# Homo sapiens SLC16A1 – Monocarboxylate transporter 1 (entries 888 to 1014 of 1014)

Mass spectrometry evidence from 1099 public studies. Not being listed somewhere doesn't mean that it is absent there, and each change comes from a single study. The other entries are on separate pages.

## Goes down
- small extracellular vesicles from the supernatant of human iPSC-derived astrocytes; TNFα and IL-1β stimulation (14 days) vs unstimulated: 1.6-fold (n=5)
- human iPSC-derived endothelial cells vs human induced pluripotent stem cells; iPSC-derived endothelial cells (day 21) vs undifferentiated iPSCs: 13-fold (n=3)
- human induced pluripotent stem cells differentiated into keratinocytes in culture; day 17 of differentiation vs day 0: 2.2-fold (n=5)
- human induced pluripotent stem cells differentiated into keratinocytes in culture; passage 0 vs day 17 of differentiation: 1.9-fold (n=5)
- human KOLF2.1J iPSCs differentiated into neurons in culture; day 3 of neuronal differentiation vs undifferentiated iPSCs: 2-fold (n=5)
- human KOLF2.1J iPSCs differentiated into neurons in culture; day 7 of neuronal differentiation vs undifferentiated iPSCs: 1.7-fold (n=5)
- human KOLF2.1J iPSCs differentiated into neurons in culture; day 10 of neuronal differentiation vs undifferentiated iPSCs: 2.7-fold (n=5)
- human KOLF2.1J iPSCs differentiated into neurons in culture; day 14 of neuronal differentiation vs undifferentiated iPSCs: 3-fold (n=5); this study has 2 more such comparisons
- human NGN3-inducible iPSC-derived neurons (NGN3m line) differentiated in culture; day 5 vs day 0 of doxycycline-induced NGN3 differentiation: 1.7-fold (n=3)
- human Ff-I01 iPSCs differentiated into hepatocyte-like cells in 2D culture; day 4 of differentiation vs day 0 iPSCs: 1.4-fold (n=2)
- human Ff-I01 iPSCs differentiated into hepatocyte-like cells in 2D culture; day 7 of differentiation vs day 0 iPSCs: 1.8-fold (n=3)
- human Ff-I01 iPSCs differentiated into hepatocyte-like cells in 2D culture; day 21 of differentiation vs day 0 iPSCs: 2-fold (n=3)
- human jejunal enteroids derived from adult stem cells; apical-out suspension culture vs Matrigel culture, both in differentiation medium for 6 days: 2-fold (n=4)
- human LNCaP cells grown in charcoal-stripped serum medium; 10 nM R1881 vs ethanol vehicle: 1.9-fold (n=3)
- human LUHMES cells differentiated towards neurons in culture; day 15 of differentiation vs day 0, wild type: 1.6-fold (n=3)
- membrane proteins from human lung adenocarcinoma cell lines; CL1-5 cell line vs CL1-0 cell line: 2.7-fold (n=3)
- human MCF10A cells; TGF-β1 (10 days) vs untreated: 1.5-fold (n=2)
- human MCF7 breast cancer cells; long-term estrogen-deprived (LTED) vs parental, both serum-starved and unstimulated: 3.8-fold (n=3)
- human MCF7 breast cancer cells; tamoxifen-resistant (TAMR) vs parental, both serum-starved and unstimulated: 1.6-fold (n=3)
- human MCF7 breast cancer cells; long-term estrogen-deprived (LTED) cells in their own estrogen-free medium vs parental cells in normal medium: 4-fold (n=3)
- human MCF7 breast cancer cells; tamoxifen-resistant (TAMR) cells with 4-hydroxytamoxifen vs parental cells in normal medium: 2.1-fold (n=3)
- human MCF7 breast cancer cells; long-term estrogen deprivation vs parental regular medium: 3.1-fold (n=3)
- human MDA-MB-231 triple-negative breast cancer cells; cisplatin-resistant vs cisplatin-sensitive: 2.4-fold (n=3)
- human MDA-MB-231 breast cancer cells vs human MCF-10A breast epithelial cells; MDA-MB-231 triple-negative breast cancer cells vs non-tumorigenic MCF-10A cells: 61-fold (n=9)
- WHO grade I meningioma tumour tissue from patients; formalin-fixed paraffin-embedded vs fresh frozen preservation: 5.3-fold (n=8)
- human MO3.13 oligodendroglial cell line; PMA (96 h) vs untreated: 2-fold (n=3)
- human MOLM-14 acute myeloid leukemia cells; 100 nM crenolanib vs DMSO control: 1.6-fold (n=3)
- human MOLM-14 acute myeloid leukemia cells; crenolanib plus HPI-1 combination vs DMSO control: 1.5-fold (n=3)
- human iPSC-derived patterned motor neurons; differentiation time point 10 vs time point 1: 3.7-fold (n=2)
- neural progenitor cells differentiated from human induced pluripotent stem cells vs human induced pluripotent stem cells; neural progenitor cells vs pluripotent stem cells: 7.1-fold (n=6)
- 3D neural stem cell spheroids derived from human SBAD2 iPSCs by neural induction vs human SBAD2 induced pluripotent stem cells; day 21 neural stem cells vs day 0 iPSCs: 2.9-fold (n=5)
- human OMM2.5 uveal melanoma cells expressing Cas9 with a doxycycline-inducible CDS2 sgRNA; doxycycline-induced CDS2 knockout vs DMSO vehicle: 1.4-fold (n=3)
- human induced pluripotent stem cell-derived retinal pigment epithelium monolayers; 12 h after enzymatic dissociation vs undissociated monolayer: 1.4-fold (n=3)
- human induced pluripotent stem cell-derived retinal pigment epithelium monolayers; 48 h after enzymatic dissociation vs undissociated monolayer: 1.5-fold (n=3)
- human SH-SY5Y neuroblastoma cells; differentiated vs undifferentiated, wild type: 2.1-fold (n=3)
- human SH-SY5Y neuroblastoma cells; FT671 vs DMSO, undifferentiated: 1.6-fold (n=3)
- human SH-SY5Y neuroblastoma cells; retinoic acid then retinoic acid plus TPA in 3% FBS for 6 days vs undifferentiated: 1.9-fold (n=3)
- human pluripotent stem cells differentiating into cerebral organoids; 4 days vs 0 min of differentiation: 1.4-fold (n=4)
- human pluripotent stem cells differentiating into cerebral organoids; 8 days vs 0 min of differentiation: 1.4-fold (n=4)
- human U1 promonocytic cells latently infected with HIV-1; prostratin vs untreated: 1.5-fold (n=3)
- human U1 promonocytic cells latently infected with HIV-1; DON vs untreated: 1.5-fold (n=3)
- human U1 promonocytic cells latently infected with HIV-1; DON plus prostratin vs untreated: 1.4-fold (n=3)
- human U937 promonocytic cells; prostratin vs untreated: 1.6-fold (n=3)
- human U937 promonocytic cells; DON plus prostratin vs untreated: 2.3-fold (n=3)
- tissue-engineered human veins; reconditioning with whole blood vs decellularized: 2.1-fold (n=15)
- human WaGa Merkel cell carcinoma cells; TA shRNA knockdown vs no knockdown, both with doxycycline for 9 days: 1.7-fold (n=3)

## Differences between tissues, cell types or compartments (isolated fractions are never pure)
- Homo sapiens; embryonal carcinoma cells vs foreskin fibroblasts: quantified only in EC cells (n=3)
- Homo sapiens cardiac progenitor cells extracellular vesicles; P1 subpopulation vs unfractionated bulk sEVs: 3.2-fold higher (n=4)
- small extracellular vesicles from human cardiac progenitor cell cultures, SEC-separated; P1 vs P2 subpopulation: 11-fold higher (n=4)
- Homo sapiens CD4+ T cells; membrane/organelle fraction vs cytosol, resting cells: 2.1-fold higher (n=3)
- cortical brain tissue of healthy adult humans; isolated cerebral vessels vs bulk cortical tissue: 5.7-fold higher (n=4)
- Homo sapiens cultured cells; nucleus vs cytoplasm in mock-infected cells: 1.9-fold lower (n=4)
- conditioned medium of human DiFi colorectal cancer cells; exomeres vs extracellular vesicle pellet, 2D culture: quantified only in EV pellet 2D (n=3)
- conditioned medium of human DiFi colorectal cancer cells; supermeres vs extracellular vesicle pellet, 2D culture: quantified only in EV pellet 2D (n=3)
- conditioned medium of human DiFi colorectal cancer cells; exomeres vs extracellular vesicle pellet, 3D culture: quantified only in EV pellet 3D (n=3)
- conditioned medium of human DiFi colorectal cancer cells; supermeres vs extracellular vesicle pellet, 3D culture: quantified only in EV pellet 3D (n=3)
- conditioned medium of human DiFi colorectal cancer cells grown in a 3D hollow-fiber bioreactor; non-vesicular fraction vs small EVs: quantified only in Small EVs (n=4)
- Homo sapiens; embryonic stem cells vs foreskin fibroblasts: quantified only in hESCs (n=3)
- Homo sapiens; fibroblasts vs embryonic stem cells: 3.4-fold lower (n=3)
- Homo sapiens; fibroblasts vs iPSCs: 2.4-fold lower (n=3)
- Homo sapiens; foreskin fibroblasts vs H9 embryonic stem cells: 2.1-fold lower (n=3)
- Homo sapiens; foreskin fibroblasts vs HS980 embryonic stem cells: 2.3-fold lower (n=3)
- Homo sapiens foreskin fibroblasts; nuclear vs cytoplasmic fraction, mock-infected: 3.3-fold higher (n=3)
- Homo sapiens HBMEC/ciB cells; plasma membrane vs crude membrane in HBMEC/ciB cells: 1.8-fold higher (n=3)
- Homo sapiens hCMEC/D3 cells; plasma membrane vs crude membrane in hCMEC/D3 cells: 1.9-fold higher (n=3)
- Homo sapiens; HCT116 vs HCT15 cells, both with BSA vehicle: 1.9-fold lower (n=6)
- Homo sapiens; HepG2 cells vs PH5CH hepatocytes: 1.8-fold higher (n=3)
- Homo sapiens; HT-29 cells vs iPSCs: 3.9-fold lower (n=3)
- Homo sapiens; HUVECs vs iPSCs: 11-fold lower (n=3)
- Homo sapiens iPSC-derived cortical neurons; neurites vs somata, wild-type ZNF804A: 1.7-fold higher (n=5)
- extracellular vesicles from conditioned medium of human Jurkat cells; 30,000 g pellet vs 10,000 g pellet: 2-fold higher (n=3)
- extracellular vesicles from conditioned medium of human Jurkat cells; 100,000 g pellet vs 10,000 g pellet: 2.7-fold higher (n=3)
- Homo sapiens; KURAMOCHI vs NIHOVCAR3 cells: 1.8-fold higher (n=6)
- serum-free conditioned medium of human MRC5 lung fibroblasts; extracellular vesicle fraction vs soluble factor fraction: quantified only in EV fraction (n=5)
- human neural stem cells; nucleus vs cytosol: 2.2-fold higher (n=4)
- Homo sapiens; hSYN1::dTomato+ neurons vs SOX2::EGFP+ progenitors at day 40: 2.4-fold lower (n=3)
- Homo sapiens; hSYN1::dTomato+ neurons vs SOX2::EGFP+ progenitors at day 60: 2.2-fold lower (n=3)
- Homo sapiens; hSYN1::dTomato+ neurons vs SOX2::EGFP+ progenitors at day 90: 3-fold lower (n=3)
- Homo sapiens; hSYN1::dTomato+ neurons vs SOX2::EGFP+ progenitors at day 120: 2.1-fold lower (n=3)
- Homo sapiens; PC3 vs 22RV1 cells, both vehicle controls in full medium: 7-fold higher (n=2)
- Homo sapiens; RKO cells vs iPSCs: 2.1-fold lower (n=3)
- Homo sapiens; SCC-25 cells vs HSC-6 cells: 1.7-fold higher (n=3)
- human SW480 colorectal cancer cells; small extracellular vesicles vs cell lysate: 8.5-fold higher (n=3)
- human SW480 colorectal cancer cells; large extracellular vesicles vs cell lysate: 7.7-fold higher (n=3)
- human SW480 colorectal cancer cells; small membrane-bound remnants vs cell lysate: 2.6-fold higher (n=3)
- human SW620 colorectal cancer cells; small extracellular vesicles vs cell lysate: 4.2-fold higher (n=3)
- human SW620 colorectal cancer cells; large extracellular vesicles vs cell lysate: 4.6-fold higher (n=3)

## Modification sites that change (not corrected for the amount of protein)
- K224 ubiquitination (GlyGly-Lys) (P53985): human A549-ACE2 cells; SARS-CoV-2 infection (24 h) vs mock: 2.8-fold higher (n=4)
- K459 ubiquitylation (GlyGly on lysine) (P53985): left atrial appendage tissue of patients undergoing cardiac valve surgery; atrial fibrillation vs sinus rhythm: 1.9-fold higher (n=3)
- K462 ubiquitination (GlyGly-Lys) (P53985): human A549-ACE2 cells; SARS-CoV-2 infection (24 h) vs mock: 3.2-fold higher (n=4)
- K462 ubiquitylation (GlyGly on lysine) (P53985): left atrial appendage tissue of patients undergoing cardiac valve surgery; atrial fibrillation vs sinus rhythm: 1.7-fold higher (n=3)
- K473 ubiquitination (GlyGly-Lys) (P53985): human A549-ACE2 cells; SARS-CoV-2 infection (24 h) vs mock: 2.1-fold higher (n=4)
- S213 phosphorylation (P53985): human A549 cells; HBSS starvation (1 h) vs fed DMEM: 2.5-fold higher (n=6)
- S213 phosphorylation (P53985): human BL-2 Burkitt lymphoma cells; 30 min anti-IgM stimulation vs unstimulated, both with DMSO solvent: 4.9-fold higher (n=2)
- S213 phosphorylation (P53985): human D425 medulloblastoma cells; Prostetin (250 nM, 1 h) vs DMSO, both stimulated with bFGF: 1.6-fold lower (n=3)
- S213 phosphorylation (P53985): human Jurkat T cells; activation for 15 min vs unstimulated: 5.7-fold higher (n=3)
- S213 phosphorylation (P53985): human Jurkat T cells; activation for 6 h vs unstimulated: 4.9-fold higher (n=3)
- S213 phosphorylation (P53985): human Jurkat T cells; activation for 18 h vs unstimulated: 3.8-fold higher (n=3)
- S213 phosphorylation (P53985): human pluripotent stem cells differentiating into cerebral organoids; 4 days vs 0 min of differentiation: 2.1-fold lower (n=4)
- S213 phosphorylation (P53985): human pluripotent stem cells differentiating into cerebral organoids; 8 days vs 0 min of differentiation: 3.1-fold lower (n=4)
- S220 phosphorylation (P53985): human retinal pigment epithelial cells; USP7 inhibitor (2 h) vs untreated: 1.6-fold higher (n=3)
- S220 phosphorylation (P53985): human retinal pigment epithelial cells; USP7 inhibitor (4 h) vs untreated: 3.7-fold higher (n=2)
- S220 phosphorylation (P53985): human retinal pigment epithelial cells; okadaic acid vs untreated: 1.5-fold lower (n=3)
- S461 phosphorylation (P53985): human 59M ovarian cancer cells; CT45 siRNA vs control siRNA, untreated: 1.6-fold higher (n=4)
- S461 phosphorylation (P53985): differentiated human SGBS adipocytes at day 12 vs human SGBS preadipocytes; differentiated adipocytes (solvent) vs preadipocytes: 4.1-fold higher (n=4)
- S467 phosphorylation (P53985): human BE(2)-C MYCN-amplified neuroblastoma cells; vincristine vs untreated: 2.8-fold lower (n=3)
- S467 phosphorylation (P53985): human BL-2 Burkitt lymphoma cells; 30 min anti-IgM stimulation vs unstimulated, both with DMSO solvent: 1.4-fold lower (n=2)
- S467 phosphorylation (P53985): left ventricle myocardium of adult humans; advanced heart failure vs non-failing control: 1.6-fold lower (n=8)
- S467 phosphorylation (P53985): human MCF7 breast cancer cells; long-term estrogen-deprived (LTED) vs parental, both serum-starved and unstimulated: 3.6-fold lower (n=3)
- S467 phosphorylation (P53985): human OVCAR5 ovarian cancer cells; cisplatin for 24 h vs untreated, V5 control cells: 2-fold higher (n=4)
- S467 phosphorylation (P53985): human OVCAR5 ovarian cancer cells; cisplatin for 24 h vs untreated, V5-CT45 cells: 1.9-fold higher (n=4)
- S467 phosphorylation (P53985): differentiated human SGBS adipocytes at day 12 vs human SGBS preadipocytes; differentiated adipocytes (solvent) vs preadipocytes: 5.6-fold higher (n=4)
- S467 phosphorylation (P53985): human pluripotent stem cells differentiating into cerebral organoids; 8 days vs 0 min of differentiation: 1.5-fold lower (n=4)
- S467 phosphorylation (P53985): human SW-480 colorectal adenocarcinoma cells; LB-100 (4 µM, 12 h) vs untreated: 1.7-fold lower (n=4)
- S483 phosphorylation (P53985): human Jurkat T cells; activation for 6 h vs unstimulated: 2.3-fold higher (n=3)
- S483 phosphorylation (P53985): human OVCAR5 ovarian cancer cells; cisplatin for 24 h vs untreated, V5-CT45 cells: quantified only in CT45 cisplatin 24h (n=4)
- S483 phosphorylation (P53985): human pluripotent stem cells differentiating into cerebral organoids; 4 days vs 0 min of differentiation: 2.5-fold lower (n=4)
- S483 phosphorylation (P53985): human pluripotent stem cells differentiating into cerebral organoids; 8 days vs 0 min of differentiation: 2.3-fold lower (n=4)
- S498 phosphorylation (P53985): human A549-ACE2 cells; SARS-CoV-2 infection (24 h) vs mock: 2.3-fold higher (n=3)
- S498 phosphorylation (P53985): human BE(2)-C MYCN-amplified neuroblastoma cells; vincristine vs untreated: 1.9-fold higher (n=3)
- S498 phosphorylation (P53985): human foreskin fibroblast HFF-1 cells; monkeypox virus infection (24 h) vs mock: 2.1-fold higher (n=5)
- S498 phosphorylation (P53985): human SW837 colorectal cancer cells; MRTX1257 (72 h) vs DMSO: 1.7-fold lower (n=4)
- T466 phosphorylation (P53985): human PANC-1 pancreatic carcinoma cells; vvDD-IL2 vaccinia virus infection vs mock: 1.4-fold lower (n=4)
- T466 phosphorylation (P53985): differentiated human SGBS adipocytes at day 12 vs human SGBS preadipocytes; differentiated adipocytes (solvent) vs preadipocytes: 23-fold higher (n=4)
- T466 phosphorylation (P53985): human pluripotent stem cells differentiating into cerebral organoids; 8 days vs 0 min of differentiation: 1.5-fold lower (n=4)
- T466 phosphorylation (P53985): human SW-480 colorectal adenocarcinoma cells; LB-100 (4 µM, 12 h) vs untreated: 2.3-fold lower (n=4)
- T466 phosphorylation (P53985): human U251 glioblastoma cells; 10 µM L41 (72 h) vs untreated: 1.7-fold higher (n=4)